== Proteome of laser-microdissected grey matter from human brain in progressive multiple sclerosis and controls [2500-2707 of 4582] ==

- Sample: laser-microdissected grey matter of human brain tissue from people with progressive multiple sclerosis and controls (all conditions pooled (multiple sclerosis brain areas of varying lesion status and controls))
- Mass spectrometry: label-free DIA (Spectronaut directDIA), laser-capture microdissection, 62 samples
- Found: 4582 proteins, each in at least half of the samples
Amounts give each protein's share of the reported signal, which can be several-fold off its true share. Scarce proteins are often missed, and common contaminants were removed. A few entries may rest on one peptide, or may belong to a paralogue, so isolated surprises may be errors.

- SLMAP – Sarcolemmal membrane-associated protein [Q14BN4] | 40 ppm
- MFSD4A – Major facilitator superfamily domain-containing protein 4A [Q8N468] | 40 ppm, detected in 61 of 62
- TBC1D15 – TBC1 domain family member 15 [Q8TC07] | 40 ppm
- EEF1E1 – Eukaryotic translation elongation factor 1 epsilon-1 [O43324] | 40 ppm
- PITPNM3 – Membrane-associated phosphatidylinositol transfer protein 3 [Q9BZ71] | 40 ppm
- OCRL – Inositol polyphosphate 5-phosphatase OCRL [Q01968] | 40 ppm
- L2HGDH – L-2-hydroxyglutarate dehydrogenase, mitochondrial [Q9H9P8] | 40 ppm
- NDEL1 – Nuclear distribution protein nudE-like 1 [Q9GZM8] | 40 ppm
- DPM1 – Dolichol-phosphate mannosyltransferase subunit 1 [O60762] | 40 ppm
- CD46 – Membrane cofactor protein [P15529] | 40 ppm, detected in 58 of 62
- NUP93 – Nuclear pore complex protein Nup93 [Q8N1F7] | 40 ppm
- RAD50 – DNA repair protein RAD50 [Q92878] | 40 ppm
- HUWE1 – E3 ubiquitin-protein ligase HUWE1 [Q7Z6Z7] | 40 ppm
- PEX14 – Peroxisomal membrane protein PEX14 [O75381] | 40 ppm
- S100A14 – Protein S100-A14 [Q9HCY8] | 40 ppm, detected in 55 of 62
- NUBPL – Iron-sulfur cluster transfer protein NUBPL [Q8TB37] | 40 ppm
- SNTB2 – Beta-2-syntrophin [Q13425] | 40 ppm
- TAGLN2 – Transgelin-2 [P37802] | 40 ppm
- WIPF3 – WAS/WASL-interacting protein family member 3 [A6NGB9] | 40 ppm
- MTOR – Serine/threonine-protein kinase mTOR [P42345] | 40 ppm
- A0A0J9YY99 – Ig-like domain-containing protein | 40 ppm, detected in 59 of 62
- CACNA2D3 – Voltage-dependent calcium channel subunit alpha-2/delta-3 [Q8IZS8] | 40 ppm
- HBG1 – Hemoglobin subunit gamma-1 [P69891] | 40 ppm
- MOGS – Mannosyl-oligosaccharide glucosidase [Q13724] | 40 ppm
- RPA2 – Replication protein A 32 kDa subunit [P15927] | 40 ppm
- COQ10B – Coenzyme Q-binding protein COQ10 homolog B, mitochondrial [Q9H8M1] | 39 ppm
- CD63 – CD63 antigen [P08962] | 39 ppm
- SLC7A8 – Large neutral amino acids transporter small subunit 2 [Q9UHI5] | 39 ppm
- MEAK7 – MTOR-associated protein MEAK7 [Q6P9B6] | 39 ppm
- SLC12A6 – Solute carrier family 12 member 6 [Q9UHW9] | 39 ppm
- CDC42EP4 – Cdc42 effector protein 4 [Q9H3Q1] | 39 ppm
- USP4 – Ubiquitin carboxyl-terminal hydrolase 4 [Q13107] | 39 ppm
- CAND2 – Cullin-associated NEDD8-dissociated protein 2 [O75155] | 39 ppm
- SUCLG2 – Succinate--CoA ligase [GDP-forming] subunit beta, mitochondrial [Q96I99] | 39 ppm
- RBM39 – RNA-binding protein 39 [Q14498] | 39 ppm
- SMAP2 – Stromal membrane-associated protein 2 [Q8WU79] | 39 ppm
- DDRGK1 – DDRGK domain-containing protein 1 [Q96HY6] | 39 ppm
- DOCK4 – Dedicator of cytokinesis protein 4 [Q8N1I0] | 39 ppm
- TK2 – Thymidine kinase 2, mitochondrial [O00142] | 39 ppm
- ARFGEF2 – Brefeldin A-inhibited guanine nucleotide-exchange protein 2 [Q9Y6D5] | 39 ppm
- UBXN4 – UBX domain-containing protein 4 [Q92575] | 39 ppm, detected in 61 of 62
- SERPINH1 – Serpin H1 [P50454] | 39 ppm, detected in 59 of 62
- RBBP4 – Histone-binding protein RBBP4 [Q09028] | 39 ppm
- CSNK1D – Casein kinase I isoform delta [P48730] | 39 ppm
- EIF4G2 – Eukaryotic translation initiation factor 4 gamma 2 [P78344] | 39 ppm
- DIABLO – Diablo IAP-binding mitochondrial protein [Q9NR28] | 39 ppm
- GCLM – Glutamate--cysteine ligase regulatory subunit [P48507] | 39 ppm
- TNC – Tenascin [P24821] | 39 ppm
- ARMT1 – Damage-control phosphatase ARMT1 [Q9H993] | 39 ppm
- ATP9A – Probable phospholipid-transporting ATPase IIA [O75110] | 39 ppm
- STXBP5L – Syntaxin-binding protein 5-like [Q9Y2K9] | 39 ppm
- PSMD9 – 26S proteasome non-ATPase regulatory subunit 9 [O00233] | 39 ppm
- PLCL1 – Inactive phospholipase C-like protein 1 [Q15111] | 39 ppm
- HEXB – Beta-hexosaminidase subunit beta [P07686] | 39 ppm
- RASAL1 – RasGAP-activating-like protein 1 [O95294] | 39 ppm
- ARMCX3 – Armadillo repeat-containing X-linked protein 3 [Q9UH62] | 39 ppm
- SPP1 – Osteopontin [P10451] | 39 ppm, detected in 61 of 62
- DARS2 – Aspartate--tRNA ligase, mitochondrial [Q6PI48] | 39 ppm
- MMAB – Corrinoid adenosyltransferase MMAB [Q96EY8] | 39 ppm
- NT5C – 5'(3')-deoxyribonucleotidase, cytosolic type [Q8TCD5] | 39 ppm
- KATNB1 – Katanin p80 WD40 repeat-containing subunit B1 [Q9BVA0] | 39 ppm
- SCGN – Secretagogin [O76038] | 39 ppm, detected in 59 of 62
- COQ8A – Atypical kinase COQ8A, mitochondrial [Q8NI60] | 39 ppm
- UBL4A – Ubiquitin-like protein 4A [P11441] | 38 ppm
- CAMSAP2 – Calmodulin-regulated spectrin-associated protein 2 [Q08AD1] | 38 ppm
- MLC1 – Membrane protein MLC1 [Q15049] | 38 ppm
- SNRPF – Small nuclear ribonucleoprotein F [P62306] | 38 ppm
- RAB39B – Ras-related protein Rab-39B [Q96DA2] | 38 ppm
- TTC9 – Tetratricopeptide repeat protein 9A [Q92623] | 38 ppm
- PDCD5 – Programmed cell death protein 5 [O14737] | 38 ppm
- TBL1XR1 – F-box-like/WD repeat-containing protein TBL1XR1 [Q9BZK7] | 38 ppm
- GNAI3 – Guanine nucleotide-binding protein G(i) subunit alpha-3 [P08754] | 38 ppm
- ATL2 – Atlastin-2 [Q8NHH9] | 38 ppm
- UBA2 – SUMO-activating enzyme subunit 2 [Q9UBT2] | 38 ppm
- ICA1 – Islet cell autoantigen 1 [Q05084] | 38 ppm
- GPN1 – GPN-loop GTPase 1 [Q9HCN4] | 38 ppm
- NDUFAF2 – NADH dehydrogenase [ubiquinone] 1 alpha subcomplex assembly factor 2 [Q8N183] | 38 ppm
- ANKFY1 – Rabankyrin-5 [Q9P2R3] | 38 ppm
- IGKV2-40/IGKV2D-40 – Immunoglobulin kappa variable 2-40 [A0A087WW87] | 38 ppm, detected in 61 of 62
- DMAC2L – ATP synthase subunit s, mitochondrial [Q99766] | 38 ppm
- NIPSNAP3B – Protein NipSnap homolog 3B [Q9BS92] | 38 ppm
- COQ9 – Ubiquinone biosynthesis protein COQ9, mitochondrial [O75208] | 38 ppm
- SCIN – Scinderin [Q9Y6U3] | 38 ppm
- SELENOF – Selenoprotein F [O60613] | 38 ppm
- APBA1 – Amyloid-beta A4 precursor protein-binding family A member 1 [Q02410] | 38 ppm
- HOOK3 – Protein Hook homolog 3 [Q86VS8] | 38 ppm
- EPM2AIP1 – EPM2A-interacting protein 1 [Q7L775] | 38 ppm
- DLG3 – Discs large MAGUK scaffold protein 3 [Q5JUW8] | 38 ppm
- PNPT1 – Polyribonucleotide nucleotidyltransferase 1, mitochondrial [Q8TCS8] | 38 ppm
- NECTIN1 – Nectin-1 [Q15223] | 38 ppm
- SGSM1 – Small G protein signaling modulator 1 [Q2NKQ1] | 38 ppm
- U2AF1 – Splicing factor U2AF 35 kDa subunit [Q01081] | 38 ppm
- FAM120A – Constitutive coactivator of PPAR-gamma-like protein 1 [Q9NZB2] | 38 ppm
- KIF3A – Kinesin-like protein KIF3A [Q9Y496] | 38 ppm
- MRPL50 – Large ribosomal subunit protein mL50 [Q8N5N7] | 38 ppm
- SLC7A10 – Asc-type amino acid transporter 1 [Q9NS82] | 38 ppm
- SNPH – Syntaphilin [O15079] | 37 ppm
- EPHB6 – Ephrin type-B receptor 6 [O15197] | 37 ppm
- CACNG3 – Voltage-dependent calcium channel gamma-3 subunit [O60359] | 37 ppm
- GSTM5 – Glutathione S-transferase Mu 5 [P46439] | 37 ppm, detected in 61 of 62
- GALM – Galactose mutarotase [Q96C23] | 37 ppm, detected in 59 of 62
- HLA-DRB1 – HLA class II histocompatibility antigen, DRB1 beta chain [P01911] | 37 ppm
- BPNT1 – 3'(2'),5'-bisphosphate nucleotidase 1 [O95861] | 37 ppm
- ANLN – Anillin [Q9NQW6] | 37 ppm, detected in 61 of 62
- SCN8A – Sodium channel protein type 8 subunit alpha [Q9UQD0] | 37 ppm
- GTPBP1 – GTP-binding protein 1 [O00178] | 37 ppm
- CACNB3 – Voltage-dependent L-type calcium channel subunit beta-3 [F8VNV8] | 37 ppm
- TTC19 – Tetratricopeptide repeat protein 19, mitochondrial [Q6DKK2] | 37 ppm, detected in 61 of 62
- TFRC – Transferrin receptor protein 1 [P02786] | 37 ppm
- HYI – Putative hydroxypyruvate isomerase [Q5T013] | 37 ppm
- MOCS2 – Molybdopterin synthase sulfur carrier subunit [O96033] | 37 ppm
- ELFN2 – Protein phosphatase 1 regulatory subunit 29 [Q5R3F8] | 37 ppm
- HTT – Huntingtin [P42858] | 37 ppm
- NLGN3 – Neuroligin-3 [Q9NZ94] | 37 ppm, detected in 61 of 62
- LAMTOR5 – Ragulator complex protein LAMTOR5 [O43504] | 37 ppm
- UBE4A – Ubiquitin conjugation factor E4 A [Q14139] | 37 ppm
- ANXA3 – Annexin A3 [P12429] | 37 ppm
- RSU1 – Ras suppressor protein 1 [Q15404] | 37 ppm
- POMGNT2 – Protein O-linked-mannose beta-1,4-N-acetylglucosaminyltransferase 2 [Q8NAT1] | 37 ppm
- VAC14 – Protein VAC14 homolog [Q08AM6] | 37 ppm
- TSTD1 – Thiosulfate:glutathione sulfurtransferase [Q8NFU3] | 37 ppm
- NRXN3 – Neurexin 3 [A0A0U1RRJ0] | 37 ppm
- CLPTM1 – Putative lipid scramblase CLPTM1 [O96005] | 37 ppm
- ARFGAP2 – ADP-ribosylation factor GTPase-activating protein 2 [Q8N6H7] | 37 ppm
- RAB9A – Ras-related protein Rab-9A [P51151] | 37 ppm
- ARHGAP32 – Rho GTPase-activating protein 32 [A7KAX9] | 37 ppm
- ARHGDIB – Rho GDP-dissociation inhibitor 2 [P52566] | 37 ppm
- NRXN2 – Neurexin-2 [Q9P2S2] | 37 ppm
- SHC3 – SHC-transforming protein 3 [Q92529] | 37 ppm
- PRKAG1 – 5'-AMP-activated protein kinase subunit gamma-1 [P54619] | 37 ppm
- NT5C2 – Cytosolic purine 5'-nucleotidase [P49902] | 37 ppm
- ADISSP – Adipose-secreted signaling protein [Q9GZN8] | 37 ppm
- CNKSR2 – Connector enhancer of kinase suppressor of ras 2 [Q8WXI2] | 37 ppm
- MYDGF – Myeloid-derived growth factor [Q969H8] | 37 ppm
- ARMC8 – Armadillo repeat-containing protein 8 [Q8IUR7] | 37 ppm
- MPST – 3-mercaptopyruvate sulfurtransferase [P25325] | 36 ppm
- INPP4A – Inositol polyphosphate-4-phosphatase type I A [Q96PE3] | 36 ppm
- SCG3 – Secretogranin-3 [Q8WXD2] | 36 ppm
- SEPTIN10 – Septin-10 [Q9P0V9] | 36 ppm
- KRT18 – Keratin, type I cytoskeletal 18 [P05783] | 36 ppm, detected in 43 of 62
- RTN4IP1 – NAD(P)H oxidoreductase RTN4IP1, mitochondrial [Q8WWV3] | 36 ppm
- BZW1 – eIF5-mimic protein 2 [Q7L1Q6] | 36 ppm
- TBC1D9B – TBC1 domain family member 9B [Q66K14] | 36 ppm
- PPID – Peptidyl-prolyl cis-trans isomerase D [Q08752] | 36 ppm
- QTRT1 – Queuine tRNA-ribosyltransferase catalytic subunit 1 [Q9BXR0] | 36 ppm
- NHLRC2 – NHL repeat-containing protein 2 [Q8NBF2] | 36 ppm, detected in 60 of 62
- SERINC3 – Serine incorporator 3 [Q13530] | 36 ppm
- RAB3D – Ras-related protein Rab-3D [O95716] | 36 ppm, detected in 57 of 62
- ARHGAP23 – Rho GTPase-activating protein 23 [Q9P227] | 36 ppm
- SQSTM1 – Sequestosome-1 [Q13501] | 36 ppm
- PNKD – Probable thioesterase PNKD [Q8N490] | 36 ppm
- CLASP1 – CLIP-associating protein 1 [Q7Z460] | 36 ppm
- RBM22 – Pre-mRNA-splicing factor RBM22 [Q9NW64] | 36 ppm
- CHCHD4 – Mitochondrial intermembrane space import and assembly protein 40 [Q8N4Q1] | 36 ppm
- PRKAR1B – cAMP-dependent protein kinase type I-beta regulatory subunit [P31321] | 36 ppm
- FDXR – NADPH:adrenodoxin oxidoreductase, mitochondrial [P22570] | 36 ppm
- MT-ND4 – NADH-ubiquinone oxidoreductase chain 4 [P03905] | 36 ppm
- SH3GLB1 – Endophilin-B1 [Q9Y371] | 36 ppm
- PIK3C3 – Phosphatidylinositol 3-kinase catalytic subunit type 3 [Q8NEB9] | 36 ppm
- FAF1 – FAS-associated factor 1 [Q9UNN5] | 36 ppm
- TAX1BP3 – Tax1-binding protein 3 [O14907] | 36 ppm
- BORCS5 – BLOC-1-related complex subunit 5 [Q969J3] | 36 ppm
- RABEP1 – Rab GTPase-binding effector protein 1 [Q15276] | 36 ppm
- PFKFB2 – 6-phosphofructo-2-kinase/fructose-2,6-bisphosphatase 2 [O60825] | 36 ppm
- COPB1 – Coatomer subunit beta [P53618] | 36 ppm
- ATP8A2 – Phospholipid-transporting ATPase IB [Q9NTI2] | 36 ppm
- FIBP – Acidic fibroblast growth factor intracellular-binding protein [O43427] | 36 ppm
- NTRK3 – NT-3 growth factor receptor [Q16288] | 36 ppm
- VPS13A – Intermembrane lipid transfer protein VPS13A [Q96RL7] | 36 ppm
- M6PR – Cation-dependent mannose-6-phosphate receptor [P20645] | 36 ppm
- PURB – Transcriptional regulator protein Pur-beta [Q96QR8] | 36 ppm
- TJP1 – Tight junction protein 1 [Q07157] | 36 ppm
- LSM12 – Protein LSM12 [Q3MHD2] | 36 ppm
- FAM98A – Protein FAM98A [Q8NCA5] | 36 ppm
- ITPA – Inosine triphosphate pyrophosphatase [Q9BY32] | 36 ppm
- SRGAP2 – SLIT-ROBO Rho GTPase-activating protein 2 [O75044] | 36 ppm
- UFL1 – E3 UFM1-protein ligase 1 [O94874] | 35 ppm
- YBX1 – Y-box-binding protein 1 [P67809] | 35 ppm
- CNPY3 – Protein canopy homolog 3 [Q9BT09] | 35 ppm
- DAG1 – Dystroglycan 1 [Q14118] | 35 ppm
- PRRC2C – Protein PRRC2C [Q9Y520] | 35 ppm
- SRRT – Serrate RNA effector molecule homolog [Q9BXP5] | 35 ppm
- SACM1L – Phosphatidylinositol-3-phosphatase SAC1 [Q9NTJ5] | 35 ppm
- ABHD12 – Lysophosphatidylserine lipase ABHD12 [Q8N2K0] | 35 ppm
- THOP1 – Thimet oligopeptidase [P52888] | 35 ppm
- STRN4 – Striatin-4 [Q9NRL3] | 35 ppm
- PDK2 – [Pyruvate dehydrogenase (acetyl-transferring)] kinase isozyme 2, mitochondrial [Q15119] | 35 ppm
- LCP1 – Plastin-2 [P13796] | 35 ppm
- GET4 – Golgi to ER traffic protein 4 homolog [Q7L5D6] | 35 ppm
- ZNF207 – BUB3-interacting and GLEBS motif-containing protein ZNF207 [O43670] | 35 ppm
- CTBP2 – C-terminal-binding protein 2 [P56545] | 35 ppm
- MRRF – Ribosome-recycling factor, mitochondrial [Q96E11] | 35 ppm
- SPTB – Spectrin beta chain, erythrocytic [P11277] | 35 ppm
- API5 – Apoptosis inhibitor 5 [Q9BZZ5] | 35 ppm
- LNPEP – Leucyl-cystinyl aminopeptidase [Q9UIQ6] | 35 ppm
- SLC22A23 – Solute carrier family 22 member 23 [A1A5C7] | 35 ppm
- STRN – Striatin [O43815] | 35 ppm
- QARS1 – Glutamine--tRNA ligase [P47897] | 35 ppm
- NUCB1 – Nucleobindin-1 [Q02818] | 35 ppm
- BCKDHA – 2-oxoisovalerate dehydrogenase subunit alpha, mitochondrial [P12694] | 35 ppm
- RNASET2 – Ribonuclease T2 [O00584] | 35 ppm, detected in 61 of 62
- UBA5 – Ubiquitin-like modifier-activating enzyme 5 [Q9GZZ9] | 35 ppm
- NTPCR – Cancer-related nucleoside-triphosphatase [Q9BSD7] | 35 ppm
- GART – Trifunctional purine biosynthetic protein adenosine-3 [P22102] | 35 ppm
- PLCXD3 – PI-PLC X domain-containing protein 3 [Q63HM9] | 35 ppm
- RAB12 – Ras-related protein Rab-12 [A0A3B3ITT1] | 34 ppm
- APOB – Apolipoprotein B-100 [P04114] | 34 ppm
- SNRPD1 – Small nuclear ribonucleoprotein Sm D1 [P62314] | 34 ppm